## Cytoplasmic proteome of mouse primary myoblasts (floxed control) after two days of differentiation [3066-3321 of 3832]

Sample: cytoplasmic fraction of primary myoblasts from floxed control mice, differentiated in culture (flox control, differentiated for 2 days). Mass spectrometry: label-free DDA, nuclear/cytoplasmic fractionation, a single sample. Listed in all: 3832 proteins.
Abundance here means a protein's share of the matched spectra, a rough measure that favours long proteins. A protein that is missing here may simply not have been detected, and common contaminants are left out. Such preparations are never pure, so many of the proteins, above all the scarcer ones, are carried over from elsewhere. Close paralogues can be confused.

rank	gene	protein_name	amount (ppm)
3066	Slc38a2	Sodium-coupled neutral amino acid symporter 2	68
3067	Casp9	Caspase-9	68
3068	Ckmt2	Creatine kinase S-type, mitochondrial	68
3069	Eif2ak2	Interferon-induced, double-stranded RNA-activated protein kinase	68
3070	Tmem120a	Transmembrane protein 120A	68
3071	Naa35	N-alpha-acetyltransferase 35, NatC auxiliary subunit	68
3072	Lrsam1	E3 ubiquitin-protein ligase LRSAM1	68
3073	Pde4dip	Myomegalin	68
3074	Cdc42bpa	Serine/threonine-protein kinase MRCK alpha	68
3075	Spag7	Sperm-associated antigen 7	68
3076	Clcn5	H(+)/Cl(-) exchange transporter 5	68
3077	Limd1	LIM domain-containing protein 1	68
3078	Bloc1s3	Biogenesis of lysosome-related organelles complex 1 subunit 3	68
3079	Phax	Phosphorylated adapter RNA export protein	68
3080	Rmdn1	Regulator of microtubule dynamics protein 1	68
3081	Ears2	Nondiscriminating glutamyl-tRNA synthetase EARS2, mitochondrial	68
3082	Nudt7	Peroxisomal coenzyme A diphosphatase NUDT7	68
3083	Rabggtb	Geranylgeranyl transferase type-2 subunit beta	68
3084	Znf330	Zinc finger protein 330	68
3085	Vma22	Vacuolar ATPase assembly protein VMA22	68
3086	Nfatc4	Nuclear factor of activated T-cells, cytoplasmic 4	68
3087	Rftn2	Raftlin-2	68
3088	Prepl	Prolyl endopeptidase-like	68
3089	Ttyh2	Protein tweety homolog 2	68
3090	Chuk	Inhibitor of nuclear factor kappa-B kinase subunit alpha	68
3091	Plxnd1	Plexin-D1	68
3092	Osbpl3	Oxysterol-binding protein-related protein 3	68
3093	Tmem109	Voltage-gated monoatomic cation channel TMEM109	68
3094	Gng5	Guanine nucleotide-binding protein G(I)/G(S)/G(O) subunit gamma-5	68
3095	Ptrh2	Peptidyl-tRNA hydrolase 2, mitochondrial	68
3096	Borcs5	BLOC-1-related complex subunit 5	68
3097	Akt1s1	Proline-rich AKT1 substrate 1	68
3098	Ciao2b	Cytosolic iron-sulfur assembly component 2B	68
3099	Trmt5	tRNA (guanine(37)-N(1))-methyltransferase	68
3100	Mustn1	Musculoskeletal embryonic nuclear protein 1	68
3101	Arpin	Arpin	68
3102	Qrsl1	Glutamyl-tRNA(Gln) amidotransferase subunit A, mitochondrial	68
3103	Rex1bd	Required for excision 1-B domain-containing protein	68
3104	Rnf181	E3 ubiquitin-protein ligase RNF181	68
3105	Coq5	2-methoxy-6-polyprenyl-1,4-benzoquinol methylase, mitochondrial	68
3106	Uck2	Uridine-cytidine kinase 2	68
3107	Fuca1	Tissue alpha-L-fucosidase	68
3108	Ggt7	Glutathione hydrolase 7	68
3109	Chid1	Chitinase domain-containing protein 1	68
3110	Stard13	StAR-related lipid transfer protein 13	68
3111	Phaf1	Phagosome assembly factor 1	68
3112	Lpin1	Phosphatidate phosphatase LPIN1	68
3113	Rabif	Guanine nucleotide exchange factor MSS4	68
3114	Wdr45	WD repeat domain phosphoinositide-interacting protein 4	68
3115	Acot11	Acyl-coenzyme A thioesterase 11	68
3116	Eefsec	Selenocysteine-specific elongation factor	68
3117	Ppp2r1b	Serine/threonine-protein phosphatase 2A 65 kDa regulatory subunit A beta isoform	68
3118	Uba7	Ubiquitin-like modifier-activating enzyme 7	68
3119	Stard5	StAR-related lipid transfer protein 5	68
3120	Cox20	Cytochrome c oxidase assembly protein COX20, mitochondrial	68
3121	Lmf1	Lipase maturation factor 1	68
3122	Dnm1	Dynamin-1	68
3123	Dnajc2	DnaJ homolog subfamily C member 2	68
3124	Rer1	Protein RER1	68
3125	Q8BZ07	Signal recognition particle 19 kDa protein	68
3126	Snrpd1	Small nuclear ribonucleoprotein Sm D1	68
3127	Setd3	Actin-histidine N-methyltransferase	68
3128	Ech1	Delta(3,5)-Delta(2,4)-dienoyl-CoA isomerase, mitochondrial	68
3129	Snrpd3	Small nuclear ribonucleoprotein Sm D3	68
3130	Rpl22l1	Ribosomal protein eL22-like 1	68
3131	Gng12	Guanine nucleotide-binding protein G(I)/G(S)/G(O) subunit gamma-12	68
3132	Itpr1	Inositol 1,4,5-trisphosphate-gated calcium channel ITPR1	68
3133	Ate1	Arginyl-tRNA--protein transferase 1	68
3134	Ppif	Peptidyl-prolyl cis-trans isomerase F, mitochondrial	68
3135	Arih2	E3 ubiquitin-protein ligase ARIH2	68
3136	Entpd5	Ectonucleoside triphosphate diphosphohydrolase 5	68
3137	Dguok	Deoxyguanosine kinase, mitochondrial	68
3138	Atp5f1d	ATP synthase F(1) complex subunit delta, mitochondrial	68
3139	Nqo2	Ribosyldihydronicotinamide dehydrogenase [quinone]	68
3140	Clta	Clathrin light chain A	68
3141	Psmg2	Proteasome assembly chaperone 2	68
3142	Lrba	Lipopolysaccharide-responsive and beige-like anchor protein	68
3143	Bckdk	Branched-chain alpha-ketoacid dehydrogenase kinase	68
3144	Nedd8	Ubiquitin-like protein NEDD8	68
3145	Ebp	3-beta-hydroxysteroid-Delta(8),Delta(7)-isomerase	68
3146	Jmjd6	Bifunctional arginine demethylase and lysyl-hydroxylase JMJD6	68
3147	Selenom	Selenoprotein M	68
3148	Bloc1s4	Biogenesis of lysosome-related organelles complex 1 subunit 4	68
3149	Arl8b	ADP-ribosylation factor-like protein 8B	68
3150	Iqgap2	Ras GTPase-activating-like protein IQGAP2	68
3151	Lamtor5	Ragulator complex protein LAMTOR5	68
3152	Psmf1	Proteasome inhibitor PI31 subunit	68
3153	Rap2a	Ras-related protein Rap-2a	68
3154	Rab22a	Ras-related protein Rab-22A	68
3155	Smap2	Stromal membrane-associated protein 2	68
3156	Czib	CXXC motif containing zinc binding protein	68
3157	Dnph1	5-hydroxymethyl-dUMP N-hydrolase	68
3158	Kcmf1	E3 ubiquitin-protein ligase KCMF1	68
3159	Carnmt1	Carnosine N-methyltransferase	68
3160	Rpap1	RNA polymerase II-associated protein 1	68
3161	Ube2r2	Ubiquitin-conjugating enzyme E2 R2	68
3162	Fez2	Fasciculation and elongation protein zeta-2	68
3163	Tgfbr1	TGF-beta receptor type-1	68
3164	Bcl2l1	Bcl-2-like protein 1	68
3165	Tgfbr2	TGF-beta receptor type-2	68
3166	Sigmar1	Sigma non-opioid intracellular receptor 1	68
3167	Nup98	Nuclear pore complex protein Nup98-Nup96	68
3168	Trp53rka	non-specific serine/threonine protein kinase	68
3169	Ankrd28	Serine/threonine-protein phosphatase 6 regulatory ankyrin repeat subunit A	68
3170	Zbtb8os	Protein archease	68
3171	Antkmt	Adenine nucleotide translocase lysine N-methyltransferase	68
3172	Cyp4f37	Cytochrome P450, family 4, subfamily f, polypeptide 37	68
3173	Sypl2	Synaptophysin-like protein 2	68
3174	Lyrm4	LYR motif-containing protein 4	68
3175	Cln5	Bis(monoacylglycero)phosphate synthase CLN5	68
3176	Coq3	Ubiquinone biosynthesis O-methyltransferase, mitochondrial	68
3177	Q8C5K5	Uncharacterized protein CXorf38 homolog	68
3178	Gan	Gigaxonin	68
3179	Mrpl58	Large ribosomal subunit protein mL62	68
3180	Cth	Cystathionine gamma-lyase	68
3181	Sdcbp	Syntenin-1	68
3182	Wdr7	WD repeat-containing protein 7	68
3183	Rabepk	Rab9 effector protein with kelch motifs	68
3184	Ncapg	Non-SMC condensin I complex, subunit G	68
3185	Ndc1	Nucleoporin NDC1	68
3186	Man1b1	Endoplasmic reticulum mannosyl-oligosaccharide 1,2-alpha-mannosidase	68
3187	Tbc1d22a	TBC1 domain family member 22A	68
3188	Chmp7	Charged multivesicular body protein 7	68
3189	Nudcd3	NudC domain-containing protein 3	68
3190	Tor2a	Torsin-2A	68
3191	Mix23	Protein MIX23	68
3192	Ttc27	Tetratricopeptide repeat protein 27	68
3193	Prpf39	Pre-mRNA-processing factor 39	68
3194	Tmem30a	Cell cycle control protein 50A	68
3195	Dbr1	Lariat debranching enzyme	68
3196	Cds2	Phosphatidate cytidylyltransferase 2	68
3197	Fn3krp	Ketosamine-3-kinase	68
3198	Pdxk	Pyridoxal kinase	68
3199	Rapgef2	Rap guanine nucleotide exchange factor 2	68
3200	Trim32	E3 ubiquitin-protein ligase TRIM32	68
3201	Cmtm3	CKLF-like MARVEL transmembrane domain-containing protein 3	68
3202	Rdh13	Retinol dehydrogenase 13	68
3203	Golt1b	Vesicle transport protein GOT1B	68
3204	Chmp3	Charged multivesicular body protein 3	68
3205	Pid1	PTB-containing, cubilin and LRP1-interacting protein	68
3206	Ubl7	Ubiquitin-like protein 7	68
3207	Ybx3	Y-box-binding protein 3	68
3208	Nufip2	FMR1-interacting protein NUFIP2	68
3209	Smc2	Structural maintenance of chromosomes protein 2	68
3210	Hcfc1	Host cell factor 1	68
3211	S100a11	Protein S100-A11	68
3212	Rab35	Ras-related protein Rab-35	68
3213	Gnai3	Guanine nucleotide-binding protein G(i) subunit alpha-3	68
3214	Hmgb2	High mobility group protein B2	68
3215	Seh1l	Nucleoporin SEH1	68
3216	Pdcd10	Programmed cell death protein 10	68
3217	Ndufa7	NADH dehydrogenase [ubiquinone] 1 alpha subcomplex subunit 7	68
3218	Efemp2	EGF-containing fibulin-like extracellular matrix protein 2	68
3219	Vps33a	Vacuolar protein sorting-associated protein 33A	68
3220	Ubxn7	UBX domain-containing protein 7	68
3221	Mcat	Malonyl-CoA-acyl carrier protein transacylase, mitochondrial	68
3222	Necap1	Adaptin ear-binding coat-associated protein 1	68
3223	Ugt1a6	UDP-glucuronosyltransferase 1A6	68
3224	Fcho2	F-BAR domain only protein 2	68
3225	Abcc4	ATP-binding cassette sub-family C member 4	68
3226	Rps27l	Small ribosomal subunit protein eS27-like	68
3227	Bmp1	Bone morphogenetic protein 1	68
3228	Gtf2f1	General transcription factor IIF subunit 1	68
3229	Slc39a7	Zinc transporter SLC39A7	68
3230	Antxr1	Anthrax toxin receptor 1	68
3231	Hnrnpa0	Heterogeneous nuclear ribonucleoprotein A0	68
3232	Grk2	Beta-adrenergic receptor kinase 1	68
3233	Strn4	Striatin-4	68
3234	Phlda3	Pleckstrin homology-like domain family A member 3	68
3235	Smad4	Mothers against decapentaplegic homolog 4	68
3236	Dcaf7	DDB1- and CUL4-associated factor 7	68
3237	Copz1	Coatomer subunit zeta-1	68
3238	Timp2	Metalloproteinase inhibitor 2	68
3239	Mpc2	Mitochondrial pyruvate carrier 2	68
3240	Ndufa2	NADH dehydrogenase [ubiquinone] 1 alpha subcomplex subunit 2	68
3241	Mgst1	Microsomal glutathione S-transferase 1	68
3242	Tram1	Translocating chain-associated membrane protein 1	68
3243	Rbms3	RNA-binding motif, single-stranded-interacting protein 3	68
3244	Mbnl2	Muscleblind-like protein 2	68
3245	Dnajc25	DnaJ homolog subfamily C member 25	68
3246	Gtf2i	General transcription factor II-I	68
3247	Lsm12	Protein LSM12	68
3248	Enah	Protein enabled homolog	68
3249	Srpk2	SRSF protein kinase 2	68
3250	Tial1	Nucleolysin TIAR	68
3251	Dcun1d1	DCN1-like protein 1	68
3252	Obscn	Obscurin	68
3253	Yars2	Tyrosine--tRNA ligase, mitochondrial	68
3254	Cmtr1	Cap-specific mRNA (nucleoside-2'-O-)-methyltransferase 1	68
3255	Col14a1	Collagen alpha-1(XIV) chain	68
3256	Svil	Supervillin	68
3257	Ascc2	Activating signal cointegrator 1 complex subunit 2	68
3258	Mrps15	Small ribosomal subunit protein uS15m	68
3259	Ndufv3	NADH dehydrogenase [ubiquinone] flavoprotein 3, mitochondrial	68
3260	Mrpl4	Large ribosomal subunit protein uL4m	68
3261	Fryl	FRY like transcription coactivator	68
3262	Aldoc	Fructose-bisphosphate aldolase C	68
3263	Ppil1	Peptidyl-prolyl cis-trans isomerase-like 1	68
3264	Gatd1	Glutamine amidotransferase-like class 1 domain-containing protein 1	68
3265	Bola3	BolA-like protein 3	68
3266	Pgpep1	Pyroglutamyl-peptidase 1	68
3267	Sidt2	SID1 transmembrane family member 2	68
3268	Epn1	Epsin-1	68
3269	Pef1	Peflin	68
3270	Ndufa5	NADH dehydrogenase [ubiquinone] 1 alpha subcomplex subunit 5	68
3271	Nup50	Nuclear pore complex protein Nup50	68
3272	Gosr1	Golgi SNAP receptor complex member 1	68
3273	Trappc6b	Trafficking protein particle complex subunit 6B	68
3274	Dip2b	Disco-interacting protein 2 homolog B	68
3275	Lgals9	Galectin-9	68
3276	Dus3l	tRNA-dihydrouridine(47) synthase [NAD(P)(+)]-like	68
3277	Ghitm	Growth hormone-inducible transmembrane protein	68
3278	Bri3bp	BRI3-binding protein	68
3279	Dyrk1a	Dual specificity tyrosine-phosphorylation-regulated kinase 1A	68
3280	Cyp7b1	Cytochrome P450 7B1	68
3281	Slc25a51	Mitochondrial nicotinamide adenine dinucleotide transporter SLC25A51	68
3282	Tapt1	Transmembrane anterior posterior transformation protein 1	68
3283	Pym1	Partner of Y14 and mago	68
3284	Fkbp11	Peptidyl-prolyl cis-trans isomerase FKBP11	68
3285	Ext2	Exostosin-2	68
3286	Ppp1r14b	Protein phosphatase 1 regulatory subunit 14B	68
3287	Rtn3	Reticulon-3	68
3288	Nup107	Nuclear pore complex protein Nup107	68
3289	Tmsb4x	Thymosin beta-4	68
3290	Arpp19	cAMP-regulated phosphoprotein 19	68
3291	Uqcc2	Ubiquinol-cytochrome c reductase complex assembly factor 2	68
3292	Ovca2	Esterase OVCA2	68
3293	Tcaf2	TRPM8 channel-associated factor 2	68
3294	Tspo	Translocator protein	68
3295	Uvrag	UV radiation resistance-associated protein	68
3296	Usp40	Ubiquitin carboxyl-terminal hydrolase 40	68
3297	Ppp2r2d	Serine/threonine-protein phosphatase 2A 55 kDa regulatory subunit B delta isoform	68
3298	Mrpl10	Large ribosomal subunit protein uL10m	68
3299	Ngly1	Peptide-N(4)-(N-acetyl-beta-glucosaminyl)asparagine amidase	68
3300	Tsc1	Hamartin	68
3301	Gdpd1	Lysophospholipase D GDPD1	68
3302	Hypk	Huntingtin-interacting protein K	68
3303	Usp16	Ubiquitin carboxyl-terminal hydrolase 16	68
3304	Nup133	Nuclear pore complex protein Nup133	68
3305	Ppp1r12c	Protein phosphatase 1 regulatory subunit 12C	68
3306	Sf3a1	Splicing factor 3A subunit 1	68
3307	Rnf214	RING finger protein 214	68
3308	Ap2s1	AP-2 complex subunit sigma	68
3309	Cybc1	Cytochrome b-245 chaperone 1	68
3310	Tor1aip1	Torsin-1A-interacting protein 1	68
3311	Pdk1	[Pyruvate dehydrogenase (acetyl-transferring)] kinase isozyme 1, mitochondrial	68
3312	Rtn2	Reticulon-2	68
3313	Ccdc25	Coiled-coil domain-containing protein 25	68
3314	Mrps10	Small ribosomal subunit protein uS10m	68
3315	Ubxn4	UBX domain-containing protein 4	68
3316	Stx18	Syntaxin-18	68
3317	Mrpl18	Large ribosomal subunit protein uL18m	68
3318	Sntb2	Beta-2-syntrophin	68
3319	Mtfr1l	Mitochondrial fission regulator 1-like	68
3320	Uqcc1	Ubiquinol-cytochrome c reductase complex assembly factor 1	68
3321	Ndufs7	NADH dehydrogenase [ubiquinone] iron-sulfur protein 7, mitochondrial	68